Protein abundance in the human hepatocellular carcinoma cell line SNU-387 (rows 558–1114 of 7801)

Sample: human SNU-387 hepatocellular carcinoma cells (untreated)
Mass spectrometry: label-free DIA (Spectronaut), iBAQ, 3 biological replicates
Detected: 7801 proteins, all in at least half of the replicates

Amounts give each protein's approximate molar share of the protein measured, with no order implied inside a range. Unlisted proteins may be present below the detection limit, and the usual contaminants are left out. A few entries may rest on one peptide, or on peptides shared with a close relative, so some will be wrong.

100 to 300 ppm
ACAA2, 3-ketoacyl-CoA thiolase, mitochondrial
ACADM, Medium-chain specific acyl-CoA dehydrogenase, mitochondrial
ACADVL, Very long-chain specific acyl-CoA dehydrogenase, mitochondrial
ACAT1, Acetyl-CoA acetyltransferase, mitochondrial
ACLY, ATP-citrate synthase
ACO2, Aconitate hydratase, mitochondrial
ACOT9, Acyl-coenzyme A thioesterase 9, mitochondrial
ACSL3, Fatty acid CoA ligase Acsl3
ACTR1A, Alpha-centractin
ACTR1B, Beta-centractin
ADH5, Alcohol dehydrogenase class-3
ADRM1, Proteasomal ubiquitin receptor ADRM1
ADSS2, Adenylosuccinate synthetase isozyme 2
AHNAK2, Protein AHNAK2
AHSA1, Activator of 90 kDa heat shock protein ATPase homolog 1
AIMP1, Aminoacyl tRNA synthase complex-interacting multifunctional protein 1
AK1, Adenylate kinase isoenzyme 1
AK3, GTP:AMP phosphotransferase AK3, mitochondrial
AKR7A2, Aflatoxin B1 aldehyde reductase member 2
ALDH18A1, Delta-1-pyrroline-5-carboxylate synthase
ALDH2, Aldehyde dehydrogenase, mitochondrial
ALDH7A1, Alpha-aminoadipic semialdehyde dehydrogenase
ALDH9A1, 4-trimethylaminobutyraldehyde dehydrogenase
ANXA7, Annexin A7
AP2M1, AP-2 complex subunit mu
AP3S1, AP-3 complex subunit sigma-1
APEX1, DNA repair nuclease/redox regulator APEX1
ARF5, ADP-ribosylation factor 5
ARF6, ADP-ribosylation factor 6
ARL3, ADP-ribosylation factor-like protein 3
ARPC1B, Actin-related protein 2/3 complex subunit 1B
ASPH, Aspartyl/asparaginyl beta-hydroxylase
ATAD3A, ATPase family AAA domain-containing protein 3A
ATOX1, Copper transport protein ATOX1
ATP1B1, Sodium/potassium-transporting ATPase subunit beta-1
ATP5F1C, ATP synthase F(1) complex subunit gamma, mitochondrial
ATP5MF, ATP synthase F(0) complex subunit f, mitochondrial
BOLA2, BolA-like protein 2
BUB3, Mitotic checkpoint protein BUB3
BZW1, eIF5-mimic protein 2
C1QBP, Complement component 1 Q subcomponent-binding protein, mitochondrial
CAND1, Cullin-associated NEDD8-dissociated protein 1
CAPRIN1, Caprin-1
CAPZA2, F-actin-capping protein subunit alpha-2
CARHSP1, Calcium-regulated heat-stable protein 1
CAVIN2, Caveolae-associated protein 2
CAVIN3, Caveolae-associated protein 3
CBR3, Carbonyl reductase [NADPH] 3
CCDC124, Coiled-coil domain-containing protein 124
CCS, Copper chaperone for superoxide dismutase
CD44, CD44 antigen
CHCHD3, MICOS complex subunit MIC19
CHMP2A, Charged multivesicular body protein 2a
CHMP4B, Charged multivesicular body protein 4b
CHMP5, Charged multivesicular body protein 5
CLNS1A, Methylosome subunit pICln
CLTB, Clathrin light chain B
CNDP2, Cytosolic non-specific dipeptidase
CNPY2, Protein canopy homolog 2
COLGALT1, Procollagen galactosyltransferase 1
COPA, Coatomer subunit alpha
COPB1, Coatomer subunit beta
COPB2, Coatomer subunit beta'
COPE, Coatomer subunit epsilon
COPS8, COP9 signalosome complex subunit 8
COQ6, Ubiquinone biosynthesis monooxygenase COQ6, mitochondrial
COX6C, Cytochrome c oxidase subunit 6C
CPSF6, Cleavage and polyadenylation specificity factor subunit 6
CREB1, Cyclic AMP-responsive element-binding protein 1
CRIP1, Cysteine-rich protein 1
CRIP2, Cysteine-rich protein 2
CRTAP, Cartilage-associated protein
CSE1L, Exportin-2
CTNNA1, Catenin alpha-1
CTSZ, Cathepsin Z
DBNL, Drebrin-like protein
DDAH1, N(G),N(G)-dimethylarginine dimethylaminohydrolase 1
DDAH2, Putative hydrolase DDAH2
DDX17, Probable ATP-dependent RNA helicase DDX17
DEK, Protein DEK
DHCR7, 7-dehydrocholesterol reductase
DHX9, ATP-dependent RNA helicase A
DLD, Dihydrolipoyl dehydrogenase, mitochondrial
DLST, Dihydrolipoyllysine-residue succinyltransferase component of 2-oxoglutarate dehydrogenase complex, mitochondrial
DNAJB1, DnaJ homolog subfamily B member 1
DNAJC8, DnaJ homolog subfamily C member 8
DNM2, Dynamin-2
DR1, Protein Dr1
DRAP1, Dr1-associated corepressor
DTYMK, Thymidylate kinase
DYNC1H1, Cytoplasmic dynein 1 heavy chain 1
DYNC1I2, Cytoplasmic dynein 1 intermediate chain 2
DYNC1LI1, Cytoplasmic dynein 1 light intermediate chain 1
DYNLL1, Dynein light chain 1, cytoplasmic
ECH1, Delta(3,5)-Delta(2,4)-dienoyl-CoA isomerase, mitochondrial
ECHS1, Enoyl-CoA hydratase, mitochondrial
EDF1, Endothelial differentiation-related factor 1
EHD1, EH domain-containing protein 1
EHD3, EH domain-containing protein 3
EHD4, EH domain-containing protein 4
EIF1, Eukaryotic translation initiation factor 1
EIF1AX, Eukaryotic translation initiation factor 1A, X-chromosomal
EIF2S2, Eukaryotic translation initiation factor 2 subunit 2
EIF3A, Eukaryotic translation initiation factor 3 subunit A
EIF3B, Eukaryotic translation initiation factor 3 subunit B
EIF3C, Eukaryotic translation initiation factor 3 subunit C
EIF3E, Eukaryotic translation initiation factor 3 subunit E
EIF3F, Eukaryotic translation initiation factor 3 subunit F
EIF3G, Eukaryotic translation initiation factor 3 subunit G
EIF3I, Eukaryotic translation initiation factor 3 subunit I
EIF3J, Eukaryotic translation initiation factor 3 subunit J
EIF3K, Eukaryotic translation initiation factor 3 subunit K
EIF4A3, Eukaryotic initiation factor 4A-III
EIF4B, Eukaryotic translation initiation factor 4B
EIF4G1, Eukaryotic translation initiation factor 4 gamma 1
EIF5, Eukaryotic translation initiation factor 5
ELOB, Elongin-B
ELOC, Elongin-C
EPB41L2, Band 4.1-like protein 2
EPHX1, Epoxide hydrolase 1
EPRS1, Bifunctional glutamate/proline--tRNA ligase
ERP44, Endoplasmic reticulum resident protein 44
ESD, S-formylglutathione hydrolase
ESYT1, Extended synaptotagmin-1
ETFA, Electron transfer flavoprotein subunit alpha, mitochondrial
EWSR1, RNA-binding protein EWS
FAH, Fumarylacetoacetase
FAM114A1, Protein NOXP20
FAM3C, Protein FAM3C
FARSA, Phenylalanine--tRNA ligase alpha subunit
FARSB, Phenylalanine--tRNA ligase beta subunit
FASN, Fatty acid synthase
FEN1, Flap endonuclease 1
FH, Fumarate hydratase, mitochondrial
FKBP2, Peptidyl-prolyl cis-trans isomerase FKBP2
FKBP3, Peptidyl-prolyl cis-trans isomerase FKBP3
FKBP9, Peptidyl-prolyl cis-trans isomerase FKBP9
GALK1, Galactokinase
GARS1, Glycine--tRNA ligase
GBP1, Guanylate-binding protein 1
GCLM, Glutamate--cysteine ligase regulatory subunit
GDI1, Rab GDP dissociation inhibitor alpha
GET3, ATPase GET3
GLOD4, Glyoxalase domain-containing protein 4
GLRX3, Glutaredoxin-3
GLS, Glutaminase kidney isoform, mitochondrial
GMFB, Glia maturation factor beta
GNAI1, Guanine nucleotide-binding protein G(i) subunit alpha-1
GNAI2, Guanine nucleotide-binding protein G(i) subunit alpha-2
GNAI3, Guanine nucleotide-binding protein G(i) subunit alpha-3
GNB1, Guanine nucleotide-binding protein G(I)/G(S)/G(T) subunit beta-1
GNPDA2, Glucosamine-6-phosphate deaminase 2
GORASP2, Golgi reassembly-stacking protein 2
GPD2, Glycerol-3-phosphate dehydrogenase, mitochondrial
GPX8, Probable glutathione peroxidase 8
GSN, Gelsolin
GSTK1, Glutathione S-transferase kappa 1
H1-3, Histone H1.3
H2AC21, Histone H2A type 2-B
HADH, Hydroxyacyl-coenzyme A dehydrogenase, mitochondrial
HARS1, Histidine--tRNA ligase, cytoplasmic
HEBP1, Heme-binding protein 1
HIBADH, 3-hydroxyisobutyrate dehydrogenase, mitochondrial
HINT2, Adenosine 5'-monophosphoramidase HINT2
HIP1R, Huntingtin-interacting protein 1-related protein
HM13, Signal peptide peptidase
HNRNPAB, Heterogeneous nuclear ribonucleoprotein A/B
HNRNPH3, Heterogeneous nuclear ribonucleoprotein H3
HNRNPR, Heterogeneous nuclear ribonucleoprotein R
HNRNPUL2, Heterogeneous nuclear ribonucleoprotein U-like protein 2
HP1BP3, Heterochromatin protein 1-binding protein 3
HSD17B4, Peroxisomal multifunctional enzyme type 2
HYOU1, Hypoxia up-regulated protein 1
IARS1, Isoleucine--tRNA ligase, cytoplasmic
IDH3A, Isocitrate dehydrogenase [NAD] subunit alpha, mitochondrial
IGF2BP3, Insulin-like growth factor 2 mRNA-binding protein 3
ILK, Scaffold protein ILK
IMMT, MICOS complex subunit MIC60
ITGA2, Integrin alpha-2
KIF5B, Kinesin-1 heavy chain
KPNA2, Importin subunit alpha-1
KRAS, GTPase KRas
KRT7, Keratin, type II cytoskeletal 7
LAMP1, Lysosome-associated membrane glycoprotein 1
LAP3, Cytosol aminopeptidase
LCP1, Plastin-2
LMCD1, LIM and cysteine-rich domains protein 1
LRPPRC, Leucine-rich PPR motif-containing protein, mitochondrial
LRRC47, Leucine-rich repeat-containing protein 47
LSM6, U6 snRNA-associated Sm-like protein LSm6
LSM7, U6 snRNA-associated Sm-like protein LSm7
LSM8, U6 snRNA-associated Sm-like protein LSm8
MAGI3, Membrane-associated guanylate kinase, WW and PDZ domain-containing protein 3
MAP1LC3A, Microtubule-associated protein 1 light chain 3 alpha
MAPK1, Mitogen-activated protein kinase 1
MAT2A, S-adenosylmethionine synthase isoform type-2
MAT2B, Methionine adenosyltransferase 2 subunit beta
MATR3, Matrin-3
ME1, NADP-dependent malic enzyme
MRPL11, Large ribosomal subunit protein uL11m
MT-CO2, Cytochrome c oxidase subunit 2
MTHFD1, C-1-tetrahydrofolate synthase, cytoplasmic
MYH11, Myosin-11
MYO1C, Unconventional myosin-Ic
NAGK, N-acetyl-D-glucosamine kinase
NAPA, Alpha-soluble NSF attachment protein
NCEH1, Neutral cholesterol ester hydrolase 1
NDUFA4, Cytochrome c oxidase subunit NDUFA4
NDUFAF2, NADH dehydrogenase [ubiquinone] 1 alpha subcomplex assembly factor 2
NDUFB10, NADH dehydrogenase [ubiquinone] 1 beta subcomplex subunit 10
NDUFB4, NADH dehydrogenase [ubiquinone] 1 beta subcomplex subunit 4
NENF, Neudesin
NIBAN2, Protein Niban 2
NME1, Nucleoside diphosphate kinase A
NNMT, Nicotinamide N-methyltransferase
NNT, NAD(P) transhydrogenase, mitochondrial
NPEPPS, Puromycin-sensitive aminopeptidase
NSFL1C, NSFL1 cofactor p47
NT5E, 5'-nucleotidase
NUDT21, Cleavage and polyadenylation specificity factor subunit 5
NUDT5, ADP-sugar pyrophosphatase
NUMA1, Nuclear mitotic apparatus protein 1
NUP58, Nucleoporin p58/p45
OAT, Ornithine aminotransferase, mitochondrial
OCIAD1, OCIA domain-containing protein 1
P4HA2, Prolyl 4-hydroxylase subunit alpha-2
PABPC4, Polyadenylate-binding protein 4
PABPN1, Polyadenylate-binding protein 2
PAFAH1B2, Platelet-activating factor acetylhydrolase IB subunit alpha2
PAFAH1B3, Platelet-activating factor acetylhydrolase IB subunit alpha1
PAK2, Serine/threonine-protein kinase PAK 2
PCBD1, Pterin-4-alpha-carbinolamine dehydratase
PDCD6, Programmed cell death protein 6
PDHB, Pyruvate dehydrogenase E1 component subunit beta, mitochondrial
PDLIM5, PDZ and LIM domain protein 5
PEA15, Astrocytic phosphoprotein PEA-15
PFDN2, Prefoldin subunit 2
PFDN4, Prefoldin subunit 4
PFKL, ATP-dependent 6-phosphofructokinase, liver type
PFN2, Profilin-2
PGM3, Phosphoacetylglucosamine mutase
PGRMC1, Membrane-associated progesterone receptor component 1
PLOD2, Procollagen-lysine,2-oxoglutarate 5-dioxygenase 2
POR, NADPH--cytochrome P450 reductase
PPA1, Inorganic pyrophosphatase
PPL, Periplakin
PPP1R7, Protein phosphatase 1 regulatory subunit 7
PPP2CB, Serine/threonine-protein phosphatase 2A catalytic subunit beta isoform
PRMT1, Protein arginine N-methyltransferase 1
PRPF19, Pre-mRNA-processing factor 19
PSMA2, Proteasome subunit alpha type-2
PSMA3, Proteasome subunit alpha type-3
PSMB4, Proteasome subunit beta type-4
PSMB6, Proteasome subunit beta type-6
PSMB7, Proteasome subunit beta type-7
PSMB9, Proteasome subunit beta type-9
PSMC1, 26S proteasome regulatory subunit 4
PSMC4, 26S proteasome regulatory subunit 6B
PSMC5, 26S proteasome regulatory subunit 8
PSMC6, 26S proteasome regulatory subunit 10B
PSMD13, 26S proteasome non-ATPase regulatory subunit 13
PSMD14, 26S proteasome non-ATPase regulatory subunit 14
PSMD2, 26S proteasome non-ATPase regulatory subunit 2
PSMD3, 26S proteasome non-ATPase regulatory subunit 3
PSMD4, 26S proteasome non-ATPase regulatory subunit 4
PSME3, Proteasome activator complex subunit 3
PSMF1, Proteasome inhibitor PI31 subunit
PTGES3, Prostaglandin E synthase 3
PUF60, Poly(U)-binding-splicing factor PUF60
PYCR1, Pyrroline-5-carboxylate reductase 1, mitochondrial
QKI, KH domain-containing RNA-binding protein QKI
RAB10, Ras-related protein Rab-10
RAB14, Ras-related protein Rab-14
RAB18, Ras-related protein Rab-18
RAB5A, Ras-related protein Rab-5A
RAB5C, Ras-related protein Rab-5C
RAC2, Ras-related C3 botulinum toxin substrate 2
RARS1, Arginine--tRNA ligase, cytoplasmic
RBX1, E3 ubiquitin-protein ligase RBX1
RCC1, Regulator of chromosome condensation
RECQL, ATP-dependent DNA helicase Q1
REEP5, Receptor expression-enhancing protein 5
RHOC, Rho-related GTP-binding protein RhoC
RPL32, Large ribosomal subunit protein eL32
RRAS, Ras-related protein R-Ras
RTRAF, RNA transcription, translation and transport factor protein
RUVBL1, RuvB-like 1
SARS1, Serine--tRNA ligase, cytoplasmic
SCP2, Sterol carrier protein 2
SEC31A, Protein transport protein Sec31A
SEC61G, Protein transport protein Sec61 subunit gamma
SEPTIN10, Septin-10
SERBP1, SERPINE1 mRNA-binding protein 1
SERPINB1, Leukocyte elastase inhibitor
SERPINB2, Plasminogen activator inhibitor 2
SERPINB9, Serpin B9
SERPINE1, Plasminogen activator inhibitor 1
SF1, Splicing factor 1
SF3B2, Splicing factor 3B subunit 2
SF3B6, Splicing factor 3B subunit 6
SFXN1, Sideroflexin-1
SFXN3, Sideroflexin-3
SH3BGRL, Adapter SH3BGRL
SH3GLB1, Endophilin-B1
SH3KBP1, SH3 domain-containing kinase-binding protein 1
SLC25A6, ADP/ATP translocase 3
SLC3A2, Amino acid transporter heavy chain SLC3A2
SLIRP, SRA stem-loop-interacting RNA-binding protein, mitochondrial
SMS, Spermine synthase
SNRPA, U1 small nuclear ribonucleoprotein A
SNRPA1, U2 small nuclear ribonucleoprotein A'
SNRPB, Small nuclear ribonucleoprotein-associated proteins B and B'
SNU13, NHP2-like protein 1
SNX12, Sorting nexin-12
SNX2, Sorting nexin-2
SPARC, SPARC
SPTBN1, Spectrin beta chain, non-erythrocytic 1
SQOR, Sulfide:quinone oxidoreductase, mitochondrial
SQSTM1, Sequestosome-1
SRM, Spermidine synthase
SRP14, Signal recognition particle 14 kDa protein
SRSF11, Serine/arginine-rich splicing factor 11
SRSF9, Serine/arginine-rich splicing factor 9
SSB, Lupus La protein
STAT1, Signal transducer and activator of transcription 1-alpha/beta
STRAP, Serine-threonine kinase receptor-associated protein
STX7, Syntaxin-7
SUGT1, Protein SGT1 homolog
SUMO1, Small ubiquitin-related modifier 1
SURF4, Surfeit locus protein 4
SYPL1, Synaptophysin-like protein 1
TAPBP, Tapasin
TARS1, Threonine--tRNA ligase 1, cytoplasmic
TAX1BP3, Tax1-binding protein 3
TBCB, Tubulin-folding cofactor B
TCEA1, Transcription elongation factor A protein 1
TFG, Protein TFG
TFRC, Transferrin receptor protein 1
TMA7, Translation machinery-associated protein 7
TMED10, Transmembrane emp24 domain-containing protein 10
TMEM109, Voltage-gated monoatomic cation channel TMEM109
TMOD3, Tropomodulin-3
TMX1, Thioredoxin-related transmembrane protein 1
TOMM22, Mitochondrial import receptor subunit TOM22 homolog
TRA2B, Transformer-2 protein homolog beta
TRIM28, Transcription intermediary factor 1-beta
TXNL1, Thioredoxin-like protein 1
TXNRD1, Thioredoxin reductase 1, cytoplasmic
TYMP, Thymidine phosphorylase
U2AF1, Splicing factor U2AF 35 kDa subunit
U2AF2, Splicing factor U2AF 65 kDa subunit
U2SURP, U2 snRNP-associated SURP motif-containing protein
UBE2D2, Ubiquitin-conjugating enzyme E2 D2
UBE2M, NEDD8-conjugating enzyme Ubc12
UBQLN1, Ubiquilin-1
UFC1, Ubiquitin-fold modifier-conjugating enzyme 1
UFD1, Ubiquitin recognition factor in ER-associated degradation protein 1
UGDH, UDP-glucose 6-dehydrogenase
UGP2, UTP--glucose-1-phosphate uridylyltransferase
UGT1A7, UDP-glucuronosyltransferase 1A7
USP5, Ubiquitin carboxyl-terminal hydrolase 5
VAMP2, Vesicle-associated membrane protein 2
VAPB, Vesicle-associated membrane protein-associated protein B/C
VMA21, Vacuolar ATPase assembly integral membrane protein VMA21
VPS26A, Vacuolar protein sorting-associated protein 26A
YARS1, Tyrosine--tRNA ligase, cytoplasmic
YKT6, Synaptobrevin homolog YKT6

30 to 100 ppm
AARS1, Alanine--tRNA ligase, cytoplasmic
ABRACL, Costars family protein ABRACL
ACAT2, Acetyl-CoA acetyltransferase, cytosolic
ACBD3, Golgi resident protein GCP60
ACO1, Cytoplasmic aconitate hydratase
AIFM1, Apoptosis-inducing factor 1, mitochondrial
ALDH3B1, Aldehyde dehydrogenase family 3 member B1
AP2A1, AP-2 complex subunit alpha-1
AP2B1, AP-2 complex subunit beta
AP2S1, AP-2 complex subunit sigma
API5, Apoptosis inhibitor 5
ARFGAP1, ADP-ribosylation factor GTPase-activating protein 1
ARHGAP1, Rho GTPase-activating protein 1
ARPC1A, Actin-related protein 2/3 complex subunit 1A
ARPC5L, Actin-related protein 2/3 complex subunit 5-like protein
ATG3, Ubiquitin-like-conjugating enzyme ATG3
ATP1B3, Sodium/potassium-transporting ATPase subunit beta-3
ATP2A2, Sarcoplasmic/endoplasmic reticulum calcium ATPase 2
ATP6V1A, V-type proton ATPase catalytic subunit A
BAG2, BAG family molecular chaperone regulator 2
BOP1, Ribosome biogenesis protein BOP1
CAPN1, Calpain-1 catalytic subunit
CCN1, CCN family member 1
CD59, CD59 glycoprotein
CDK1, Cyclin-dependent kinase 1
CES1, Liver carboxylesterase 1
CFL2, Cofilin-2
CLINT1, Clathrin interactor 1
CMC1, COX assembly mitochondrial protein homolog
COL6A3, Collagen alpha-3(VI) chain
COPG1, Coatomer subunit gamma-1
CRKL, Crk-like protein
CRYZ, Quinone oxidoreductase
DCTN3, Dynactin subunit 3
DDB1, DNA damage-binding protein 1
DDX1, ATP-dependent RNA helicase DDX1
DENR, Density-regulated protein
DHX15, ATP-dependent RNA helicase DHX15
DNAJA1, DnaJ homolog subfamily A member 1
DNAJC9, DnaJ homolog subfamily C member 9
DNPEP, Aspartyl aminopeptidase
DPM3, Dolichol-phosphate mannosyltransferase subunit 3
DRG1, Developmentally-regulated GTP-binding protein 1
EBP, 3-beta-hydroxysteroid-Delta(8),Delta(7)-isomerase
ECE1, Endothelin-converting enzyme 1
ECHDC1, Ethylmalonyl-CoA decarboxylase
ECI1, Enoyl-CoA delta isomerase 1, mitochondrial
EEF1A2, Elongation factor 1-alpha 2
EEF1E1, Eukaryotic translation elongation factor 1 epsilon-1
EIF2A, Eukaryotic translation initiation factor 2A
EIF3D, Eukaryotic translation initiation factor 3 subunit D
EIF3H, Eukaryotic translation initiation factor 3 subunit H
EIF3L, Eukaryotic translation initiation factor 3 subunit L
EIF4A2, Eukaryotic initiation factor 4A-II
EIF4E, Eukaryotic translation initiation factor 4E
ENAH, Protein enabled homolog
ERGIC1, Endoplasmic reticulum-Golgi intermediate compartment protein 1
ERO1A, ERO1-like protein alpha
ETF1, Eukaryotic peptide chain release factor subunit 1
FADD, FAS-associated death domain protein
FAM50A, Protein FAM50A
FDPS, Farnesyl pyrophosphate synthase
FKBP8, Peptidyl-prolyl cis-trans isomerase FKBP8
GEMIN2, Gem-associated protein 2
GFPT1, Glutamine--fructose-6-phosphate aminotransferase [isomerizing] 1
GNA11, Guanine nucleotide-binding protein subunit alpha-11
GNPDA1, Glucosamine-6-phosphate deaminase 1
GRB2, Growth factor receptor-bound protein 2
GSR, Glutathione reductase, mitochondrial
GSS, Glutathione synthetase
HK1, Hexokinase-1
HNRNPA0, Heterogeneous nuclear ribonucleoprotein A0
HSPH1, Heat shock protein 105 kDa
HTATIP2, Protein HTATIP2
IDH2, Isocitrate dehydrogenase [NADP], mitochondrial
IKBIP, Inhibitor of nuclear factor kappa-B kinase-interacting protein
IPO5, Importin-5
ITPA, Inosine triphosphate pyrophosphatase
KARS1, Lysine--tRNA ligase
KLC2, Kinesin light chain 2
LAMTOR1, Ragulator complex protein LAMTOR1
LARS1, Leucine--tRNA ligase, cytoplasmic
LMAN1, Protein ERGIC-53
LPP, Lipoma-preferred partner
MAGED2, Melanoma-associated antigen D2
MAGOHB, Protein mago nashi homolog 2
MAGT1, Dolichyl-diphosphooligosaccharide--protein glycosyltransferase subunit MAGT1
MANF, Mesencephalic astrocyte-derived neurotrophic factor
MAP2K2, Dual specificity mitogen-activated protein kinase kinase 2
MARS1, Methionine--tRNA ligase, cytoplasmic
MCTS1, Malignant T-cell-amplified sequence 1
MRPS34, Small ribosomal subunit protein mS34
MYG1, MYG1 exonuclease
NARS1, Asparagine--tRNA ligase, cytoplasmic
NASP, Nuclear autoantigenic sperm protein
NCAPH, Condensin complex subunit 2
NDUFA13, NADH dehydrogenase [ubiquinone] 1 alpha subcomplex subunit 13
NDUFA5, NADH dehydrogenase [ubiquinone] 1 alpha subcomplex subunit 5
NDUFS3, NADH dehydrogenase [ubiquinone] iron-sulfur protein 3, mitochondrial
NDUFV1, NADH dehydrogenase [ubiquinone] flavoprotein 1, mitochondrial
NDUFV2, NADH dehydrogenase [ubiquinone] flavoprotein 2, mitochondrial
NHERF2, Na(+)/H(+) exchange regulatory cofactor NHE-RF2
NMT1, Glycylpeptide N-tetradecanoyltransferase 1
NOL3, Nucleolar protein 3
NOP58, Nucleolar protein 58
NSF, Vesicle-fusing ATPase
NUCB1, Nucleobindin-1
NUCB2, Nucleobindin-2
NUCKS1, Nuclear ubiquitous casein and cyclin-dependent kinase substrate 1
NUDCD2, NudC domain-containing protein 2
P3H1, Prolyl 3-hydroxylase 1
PAFAH1B1, Platelet-activating factor acetylhydrolase IB subunit beta
PARP1, Poly [ADP-ribose] polymerase 1
PCNP, PEST proteolytic signal-containing nuclear protein
PDLIM7, PDZ and LIM domain protein 7
PDXDC1, Pyridoxal-dependent decarboxylase domain-containing protein 1
PFDN5, Prefoldin subunit 5
PFDN6, Prefoldin subunit 6
PIN1, Peptidyl-prolyl cis-trans isomerase NIMA-interacting 1
PIR, Pirin
PITPNB, Phosphatidylinositol transfer protein beta isoform
PLOD3, Multifunctional procollagen lysine hydroxylase and glycosyltransferase LH3
PPIL1, Peptidyl-prolyl cis-trans isomerase-like 1
PPME1, Protein phosphatase methylesterase 1
PPP1R2, Protein phosphatase inhibitor 2
PQBP1, Polyglutamine-binding protein 1
PRKACA, cAMP-dependent protein kinase catalytic subunit alpha
PRRC1, Protein PRRC1
PSMB5, Proteasome subunit beta type-5
PSMD12, 26S proteasome non-ATPase regulatory subunit 12
PSMD5, 26S proteasome non-ATPase regulatory subunit 5
PSMD6, 26S proteasome non-ATPase regulatory subunit 6
PSMD7, 26S proteasome non-ATPase regulatory subunit 7
PSMD8, 26S proteasome non-ATPase regulatory subunit 8
PSMD9, 26S proteasome non-ATPase regulatory subunit 9
PURA, Transcriptional activator protein Pur-alpha
PYGL, Glycogen phosphorylase, liver form
RAB1A, Ras-related protein Rab-1A
RAB32, Ras-related protein Rab-32
RAB3GAP1, Rab3 GTPase-activating protein catalytic subunit
RANGAP1, Ran GTPase-activating protein 1
RASA1, Ras GTPase-activating protein 1
RBM3, RNA-binding protein 3
RBM39, RNA-binding protein 39
RBM4B, RNA-binding protein 4B
RER1, Protein RER1
RIN1, Ras and Rab interactor 1
RNPEP, Aminopeptidase B
RNPS1, RNA-binding protein with serine-rich domain 1
RRM2, Ribonucleoside-diphosphate reductase subunit M2
SBDS, Ribosome maturation protein SBDS
SCAMP3, Secretory carrier-associated membrane protein 3
SCCPDH, Saccharopine dehydrogenase-like oxidoreductase
SEC11A, Signal peptidase complex catalytic subunit SEC11A
SEC23A, Protein transport protein Sec23A
SF3A1, Splicing factor 3A subunit 1
SF3A3, Splicing factor 3A subunit 3
SF3B1, Splicing factor 3B subunit 1
SF3B3, Splicing factor 3B subunit 3
SGTA, Small glutamine-rich tetratricopeptide repeat-containing protein alpha
SLC25A11, Mitochondrial 2-oxoglutarate/malate carrier protein
SLC2A1, Solute carrier family 2, facilitated glucose transporter member 1
SPCS1, Signal peptidase complex subunit 1
SPCS2, Signal peptidase complex subunit 2
SPCS3, Signal peptidase complex subunit 3
SSR3, Translocon-associated protein subunit gamma
SSRP1, FACT complex subunit SSRP1
SUCLG2, Succinate--CoA ligase [GDP-forming] subunit beta, mitochondrial
SUMF2, Inactive C-alpha-formylglycine-generating enzyme 2
SYAP1, Synapse-associated protein 1
TARDBP, TAR DNA-binding protein 43
TMED9, Transmembrane emp24 domain-containing protein 9
TMEM258, Dolichyl-diphosphooligosaccharide--protein glycosyltransferase subunit TMEM258
TOMM70, Mitochondrial import receptor subunit TOM70
TOP1, DNA topoisomerase 1
TRAP1, Heat shock protein 75 kDa, mitochondrial
TRMT112, Multifunctional methyltransferase subunit TRM112-like protein
UAP1, UDP-N-acetylhexosamine pyrophosphorylase
UBA2, SUMO-activating enzyme subunit 2
UBE2H, Ubiquitin-conjugating enzyme E2 H
UBE2Z, Ubiquitin-conjugating enzyme E2 Z
UCHL3, Ubiquitin carboxyl-terminal hydrolase isozyme L3
VAMP3, Vesicle-associated membrane protein 3
VARS1, Valine--tRNA ligase
VASP, Vasodilator-stimulated phosphoprotein
VBP1, Prefoldin subunit 3
VDAC3, Non-selective voltage-gated ion channel VDAC3
VPS29, Vacuolar protein sorting-associated protein 29
VPS35, Vacuolar protein sorting-associated protein 35
WASF2, Actin-binding protein WASF2